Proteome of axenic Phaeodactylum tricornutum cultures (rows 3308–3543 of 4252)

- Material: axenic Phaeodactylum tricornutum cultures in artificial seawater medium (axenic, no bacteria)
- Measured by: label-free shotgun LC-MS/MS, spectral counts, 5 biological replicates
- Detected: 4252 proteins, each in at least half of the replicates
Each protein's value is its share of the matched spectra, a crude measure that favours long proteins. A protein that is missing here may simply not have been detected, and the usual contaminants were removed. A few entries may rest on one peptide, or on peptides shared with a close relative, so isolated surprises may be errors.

id	description	amount (ppm)	seen_in
Phatr3_J16599.p1	Nicotinate-nucleotide pyrophosphorylase	32	5/5
Phatr3_J34938.p1	Predicted protein {ECO:0000313	32	5/5
Phatr3_J45367.p1	Predicted protein {ECO:0000313	32	4/5
Phatr3_J47015.p1	Predicted protein {ECO:0000313	32	5/5
Phatr3_J12436.p1	Predicted protein {ECO:0000313	32	4/5
Phatr3_J48157.p1	Predicted protein {ECO:0000313	32	4/5
Phatr3_J14553.p1		32	4/5
Phatr3_J48060.p1	Predicted protein {ECO:0000313	32	5/5
Phatr3_J29983.p1	Predicted protein {ECO:0000313	32	4/5
Phatr3_EG02387.p1	Predicted protein {ECO:0000313	32	5/5
Phatr3_J43171.p1	Predicted protein {ECO:0000313	32	4/5
HY2	Predicted protein {ECO:0000313	32	4/5
Phatr3_J48191.p1	Predicted protein {ECO:0000313	32	5/5
Phatr3_EG01051.p1		32	3/5
Phatr3_J11777.p1	Serine/threonine-protein phosphatase {ECO:0000256	32	5/5
Phatr3_J8890.p1	Predicted protein {ECO:0000313	32	5/5
Phatr3_J9684.p1	Predicted protein {ECO:0000313	32	4/5
CAMK2	Calcium/calmodulin-dependent protein kinase {ECO:0000313	32	5/5
Phatr3_J30502.p1	Predicted protein {ECO:0000313	32	4/5
Phatr3_J32094.p1	Predicted protein {ECO:0000313	32	5/5
Phatr3_J47536.p1	Predicted protein {ECO:0000313	32	3/5
Phatr3_J30823.p1	Predicted protein {ECO:0000313	32	5/5
Phatr3_J45958.p1	Predicted protein {ECO:0000313	32	4/5
Phatr3_J18551.p1		32	5/5
PHATRDRAFT_47020	Anamorsin homolog	32	5/5
Phatr3_J49932.p1	Predicted protein {ECO:0000313	32	5/5
Phatr3_J45703.p1		32	5/5
Phatr3_J45150.p1	Predicted protein {ECO:0000313	32	4/5
Phatr3_J47656.p1		32	5/5
Phatr3_J11126.p1	Predicted protein {ECO:0000313	32	5/5
Phatr3_J16493.p1	Predicted protein {ECO:0000313	32	4/5
Phatr3_J50558.p1	Predicted protein {ECO:0000313	32	5/5
Phatr3_J54505.p1	Predicted protein {ECO:0000313	32	5/5
Phatr3_J18826.p1		32	5/5
2746670750	Ga0206392_3002 2-dehydro-3-deoxyphosphooctonate aldolase (KDO 8-P synthase) [uncultured Rhodobacteriaceae sp. PT6CLA]	32	5/5
Phatr3_EG02498.p1	Predicted protein {ECO:0000313	28	4/5
Phatr3_EG00097.p1		28	4/5
Phatr3_EG00316.p1		28	4/5
Phatr3_J9235.p1	DNA-directed RNA polymerase {ECO:0000256	28	4/5
Phatr3_J1379.p1	Predicted protein {ECO:0000313	28	3/5
Phatr3_J13175.p1	Predicted protein {ECO:0000313	28	3/5
Phatr3_J54726.p1	Anti-viral guanylate-binding protein {ECO:0000313	28	5/5
Phatr3_J36940.p1	Predicted protein {ECO:0000313	28	4/5
Phatr3_J49892.p1	Predicted protein {ECO:0000313	28	5/5
AP4SIGMA	Predicted protein {ECO:0000313	28	5/5
Phatr3_J38884.p1		28	5/5
Phatr3_J44101.p1	Predicted protein {ECO:0000313	28	5/5
Phatr3_J39868.p1	Predicted protein {ECO:0000313	28	5/5
Phatr3_J43981.p1	Predicted protein {ECO:0000313	28	4/5
Phatr3_J43792.p1	Predicted protein {ECO:0000313	28	5/5
Phatr3_J46105.p1	Predicted protein {ECO:0000313	28	4/5
Phatr3_J48237.p1	Predicted protein {ECO:0000313	28	5/5
Phatr3_J45623.p1	Predicted protein {ECO:0000313	28	5/5
ADY18501.1	NADH dehydrogenase subunit 4 (mitochondrion)	28	5/5
Phatr3_EG01516.p1		28	5/5
Phatr3_J51114.p1	Predicted protein {ECO:0000313	27	4/5
Phatr3_J36877.p1	Predicted protein {ECO:0000313	27	4/5
Phatr3_J36006.p1	Predicted protein {ECO:0000313	27	3/5
Phatr3_J16850.p1		27	4/5
Phatr3_J23168.p1	Predicted protein {ECO:0000313	27	4/5
Phatr3_J19699.p1	1-aminocyclopropane-1-carboxylate synthase {ECO:0000313	27	4/5
Phatr3_J42638.p1	Predicted protein {ECO:0000313	27	4/5
Phatr3_J32869.p1		27	5/5
ADY18508.1	cytochrome oxidase subunit I (mitochondrion)	27	5/5
Phatr3_EG01128.p1		27	5/5
Phatr3_J33186.p1	Predicted protein {ECO:0000313	27	5/5
Phatr3_J50048.p1	Predicted protein {ECO:0000313	27	4/5
Phatr3_EG02574.p1	Predicted protein {ECO:0000313	27	5/5
YP_874488.1	photosystem II protein Y (chloroplast)	27	5/5
Phatr3_J45033.p1	Predicted protein {ECO:0000313	27	5/5
Phatr3_J42807.p1	Predicted protein {ECO:0000313	27	5/5
Phatr3_J43615.p1	Predicted protein {ECO:0000313	27	5/5
Phatr3_J46109.p1	Predicted protein {ECO:0000313	27	4/5
Phatr3_J49658.p1	Predicted protein {ECO:0000313	27	5/5
Phatr3_J44887.p1	Predicted protein {ECO:0000313	27	5/5
2746670368	Ga0206392_2620 hypothetical protein [uncultured Rhodobacteriaceae sp. PT6CLA]	27	5/5
Phatr3_J44305.p1	Predicted protein {ECO:0000313	27	5/5
Phatr3_J14756.p1	Predicted protein {ECO:0000313	27	5/5
Phatr3_J44401.p1	Predicted protein {ECO:0000313	27	5/5
Phatr3_J9386.p1	Predicted protein {ECO:0000313	27	5/5
Phatr3_J33623.p1	Predicted protein {ECO:0000313	27	5/5
Phatr3_EG00719.p1		27	5/5
Phatr3_J48797.p1		27	5/5
Phatr3_J42934.p1	Arylsulfatase {ECO:0000313	27	4/5
Phatr3_J13725.p1	Predicted protein {ECO:0000313	27	4/5
Phatr3_J47361.p1	Predicted protein {ECO:0000313	27	4/5
Phatr3_J49436.p1	Predicted protein {ECO:0000313	27	4/5
Phatr3_J43750.p1	Predicted protein {ECO:0000313	27	4/5
Phatr3_J19579.p1	Predicted protein {ECO:0000313	27	4/5
RPE2	Ribulose-phosphate 3-epimerase {ECO:0000256	27	4/5
Phatr3_J43219.p1	Predicted protein {ECO:0000313	27	5/5
Phatr3_EG00777.p1		27	5/5
Phatr3_J44181.p1	Predicted protein {ECO:0000313	27	5/5
Phatr3_J16295.p1	Predicted protein {ECO:0000313	27	5/5
DP1		27	5/5
Phatr3_J44060.p1	Predicted protein {ECO:0000313	27	5/5
Phatr3_J40578.p1	Predicted protein {ECO:0000313	27	5/5
SDER1-1	Predicted protein {ECO:0000313	27	5/5
FSA	Aldolase fructose-6-phosphate-aldolase {ECO:0000313	27	5/5
Phatr3_J44312.p1	Predicted protein {ECO:0000313	27	5/5
Phatr3_J51232.p1	Predicted protein {ECO:0000313	27	5/5
Phatr3_EG00537.p1		27	5/5
Phatr3_J49528.p1	Predicted protein {ECO:0000313	27	5/5
Phatr3_J44980.p1	Predicted protein {ECO:0000313	27	5/5
Phatr3_J44999.p1	Predicted protein {ECO:0000313	27	5/5
Phatr3_J42564.p1	Predicted protein {ECO:0000313	27	5/5
Phatr3_J49392.p1	Predicted protein {ECO:0000313	27	5/5
Phatr3_J11710.p1	Predicted protein {ECO:0000313	27	5/5
Phatr3_J46332.p1	Predicted protein {ECO:0000313	27	5/5
Phatr3_J10972.p1	Predicted protein {ECO:0000313	27	5/5
Phatr3_J43026.p1	Predicted protein {ECO:0000313	27	5/5
Phatr3_J47223.p1	Predicted protein {ECO:0000313	27	5/5
Phatr3_J33499.p1	Predicted protein {ECO:0000313	27	5/5
Phatr3_J48292.p1	Predicted protein {ECO:0000313	27	5/5
Phatr3_J13386.p1	Spermine/spermidine synthase {ECO:0000313	27	4/5
Phatr3_J48810.p1	Predicted protein {ECO:0000313	27	5/5
Phatr3_J45135.p1	Predicted protein {ECO:0000313	27	5/5
Phatr3_J40282.p1	Predicted protein {ECO:0000313	27	4/5
Phatr3_J49054.p1	Predicted protein {ECO:0000313	27	4/5
Phatr3_J14712.p1	Predicted protein {ECO:0000313	27	5/5
Phatr3_EG01809.p1		27	5/5
Phatr3_J43283.p1	Predicted protein {ECO:0000313	27	5/5
Phatr3_J47093.p1	Predicted protein {ECO:0000313	27	5/5
Phatr3_J45840.p1	Predicted protein {ECO:0000313	27	4/5
Phatr3_J48933.p1	Predicted protein {ECO:0000313	27	4/5
Phatr3_J10768.p1	Predicted protein {ECO:0000313	27	5/5
Phatr3_J1174.p1	Predicted protein {ECO:0000313	27	5/5
Phatr3_J43539.p1	Predicted protein {ECO:0000313	27	4/5
Phatr3_J23672.p1	Predicted protein {ECO:0000313	27	4/5
Phatr3_J39993.p1	Predicted protein {ECO:0000313	27	4/5
AP3DELTA	Predicted protein {ECO:0000313	27	4/5
Phatr3_J34280.p1	Predicted protein {ECO:0000313	27	5/5
Phatr3_J43718.p1	Predicted protein {ECO:0000313	27	5/5
Phatr3_J5286.p1	Predicted protein {ECO:0000313	27	5/5
Phatr3_J5423.p1	Predicted protein {ECO:0000313	27	5/5
Phatr3_J43896.p1	Predicted protein {ECO:0000313	27	5/5
Phatr3_J43432.p1	Predicted protein {ECO:0000313	27	5/5
Phatr3_J7848.p1	Predicted protein {ECO:0000313	27	5/5
Phatr3_EG00810.p1		27	5/5
CATR2	Caltractin {ECO:0000313	27	5/5
Phatr3_J48977.p1	Predicted protein {ECO:0000313	27	5/5
Phatr3_J37723.p1	Predicted protein {ECO:0000313	27	4/5
Phatr3_EG02294.p1	Predicted protein {ECO:0000313	27	5/5
Phatr3_J46842.p1	Predicted protein {ECO:0000313	27	5/5
RFC5	Predicted protein {ECO:0000313	27	5/5
Phatr3_J11954.p1	Predicted protein {ECO:0000313	27	5/5
Phatr3_J10821.p1	Predicted protein {ECO:0000313	27	5/5
Phatr3_J47544.p1	Predicted protein {ECO:0000313	27	5/5
Phatr3_J45969.p1	Predicted protein {ECO:0000313	27	5/5
Phatr3_J47831.p1	Predicted protein {ECO:0000313	27	5/5
Phatr3_J48575.p1	Predicted protein {ECO:0000313	27	5/5
Phatr3_J48652.p1	Predicted protein {ECO:0000313	27	5/5
Phatr3_J13157.p1	Predicted protein {ECO:0000313	27	5/5
Phatr3_EG02307.p1	Predicted protein {ECO:0000313	27	5/5
Phatr3_J13445.p1	Predicted protein {ECO:0000313	27	5/5
CYN	Cyanate hydratase	27	5/5
Phatr3_EG02236.p1	Predicted protein {ECO:0000313	27	5/5
Phatr3_J14322.p1	Predicted protein {ECO:0000313	27	5/5
Phatr3_J49238.p1	Predicted protein {ECO:0000313	27	5/5
Phatr3_J45181.p1	Predicted protein {ECO:0000313	27	5/5
Phatr3_J49636.p1	Predicted protein {ECO:0000313	27	5/5
Phatr3_J49660.p1	Macrophage migration inhibitory factor {ECO:0000313	27	5/5
Phatr3_J13741.p1	Predicted protein {ECO:0000313	27	4/5
Phatr3_J13897.p1	Predicted protein {ECO:0000313	27	5/5
Phatr3_J44692.p1	Predicted protein {ECO:0000313	27	5/5
Phatr3_EG02603.p1	Predicted protein {ECO:0000313	27	5/5
Phatr3_J44631.p1	Predicted protein {ECO:0000313	27	5/5
Phatr3_J50148.p1	Predicted protein {ECO:0000313	27	5/5
Phatr3_J44520.p1	Predicted protein {ECO:0000313	27	4/5
Phatr3_J14163.p1	Predicted protein {ECO:0000313	27	5/5
Phatr3_EG01812.p1		27	5/5
Phatr3_J8828.p1	Predicted protein {ECO:0000313	27	5/5
Phatr3_J46780.p1	Predicted protein {ECO:0000313	27	5/5
Phatr3_J34675.p1	Predicted protein {ECO:0000313	27	5/5
Phatr3_EG00045.p1		27	4/5
Phatr3_J42818.p1	Predicted protein {ECO:0000313	27	5/5
YP_874403.1	ferredoxin (chloroplast)	27	4/5
Phatr3_J42518.p1	Predicted protein {ECO:0000313	27	5/5
Phatr3_J15214.p1	Predicted protein {ECO:0000313	27	5/5
Phatr3_J36821.p1	Glycerol-3-phosphate dehydrogenase	27	5/5
Phatr3_J13700.p1	Predicted protein {ECO:0000313	27	5/5
2746670806	Ga0206392_3058 hypothetical protein [uncultured Rhodobacteriaceae sp. PT6CLA]	27	5/5
Phatr3_J24748.p1	Predicted protein {ECO:0000313	27	5/5
2746670391	Ga0206392_2643 sulfopyruvate decarboxylase subunit beta [uncultured Rhodobacteriaceae sp. PT6CLA]	27	5/5
Phatr3_J50043.p1	Predicted protein {ECO:0000313	27	5/5
Phatr3_J40329.p1	Predicted protein {ECO:0000313	27	5/5
Phatr3_draftJ1767.p1	Predicted protein {ECO:0000313	27	4/5
Phatr3_J50216.p1	Predicted protein {ECO:0000313	27	5/5
Phatr3_J19692.p1	Predicted protein {ECO:0000313	27	5/5
Phatr3_J37372.p1	Predicted protein {ECO:0000313	27	5/5
Phatr3_J37443.p1	Predicted protein {ECO:0000313	27	5/5
Phatr3_J48492.p1	Predicted protein {ECO:0000313	27	5/5
Phatr3_J37549.p1	Predicted protein {ECO:0000313	27	5/5
Phatr3_J26375.p1	Predicted protein {ECO:0000313	27	5/5
Phatr3_J37588.p1	Predicted protein {ECO:0000313	27	5/5
Phatr3_J30909.p1	Predicted protein {ECO:0000313	27	4/5
Phatr3_J48967.p1	Predicted protein {ECO:0000313	27	5/5
Phatr3_J48179.p1	Predicted protein {ECO:0000313	27	4/5
Phatr3_J14391.p1	Predicted protein {ECO:0000313	27	5/5
Phatr3_J9168.p1	Predicted protein {ECO:0000313	27	5/5
Phatr3_draftJ1717.p1	Predicted protein {ECO:0000313	27	5/5
Phatr3_J35061.p1	Predicted protein {ECO:0000313	27	5/5
Phatr3_J34060.p1	Predicted protein {ECO:0000313	27	5/5
Phatr3_J43127.p1	Predicted protein {ECO:0000313	27	4/5
ADY18502.1	ribosomal protein S13 (mitochondrion)	27	5/5
Phatr3_J45841.p1	Predicted protein {ECO:0000313	27	5/5
Phatr3_draftJ1393.p1	Predicted protein {ECO:0000313	27	5/5
Phatr3_J43158.p1	Predicted protein {ECO:0000313	27	5/5
ADY18519.1	ribosomal protein L14 (mitochondrion)	27	5/5
ADY18532.1	cytochrome b (mitochondrion)	27	5/5
Phatr3_J35594.p1	Predicted protein {ECO:0000313	27	5/5
ADY18525.1	ribosomal protein S19 (mitochondrion)	27	5/5
Phatr3_J33329.p1	Predicted protein {ECO:0000313	27	4/5
Phatr3_J48146.p1	Predicted protein {ECO:0000313	27	4/5
Phatr3_J14477.p1	Predicted protein {ECO:0000313	27	5/5
Phatr3_J45734.p1	Predicted protein {ECO:0000313	27	5/5
Phatr3_J7293.p1	Predicted protein {ECO:0000313	27	4/5
Phatr3_J22703.p1	Predicted protein {ECO:0000313	27	5/5
Phatr3_J47364.p1	Predicted protein {ECO:0000313	27	4/5
Phatr3_J55114.p1	Predicted protein {ECO:0000313	27	4/5
Phatr3_EG02588.p1	Predicted protein {ECO:0000313	27	4/5
Phatr3_J45400.p1	Predicted protein {ECO:0000313	27	4/5
Phatr3_EG02197.p1	Predicted protein {ECO:0000313	27	4/5
Phatr3_J8765.p1	Predicted protein {ECO:0000313	27	5/5
Phatr3_EG02178.p1		27	4/5
Phatr3_J50556.p1	Predicted protein {ECO:0000313	27	5/5
Phatr3_J47056.p1	Predicted protein {ECO:0000313	27	4/5
Phatr3_EG02147.p1	Predicted protein {ECO:0000313	27	5/5
Phatr3_J43692.p1	Predicted protein {ECO:0000313	27	4/5
Phatr3_J46204.p1	Predicted protein {ECO:0000313	27	5/5
Phatr3_J4286.p1	Predicted protein {ECO:0000313	27	4/5
Phatr3_J42940.p1	Predicted protein {ECO:0000313	27	4/5
Phatr3_J24547.p1	Predicted protein {ECO:0000313	27	4/5
YP_874421.1	ATP synthase CF0 A chain subunit IV (chloroplast)	27	4/5
Phatr3_J35336.p1	Predicted protein {ECO:0000313	27	4/5
Phatr3_J43232.p1	Predicted protein {ECO:0000313	27	4/5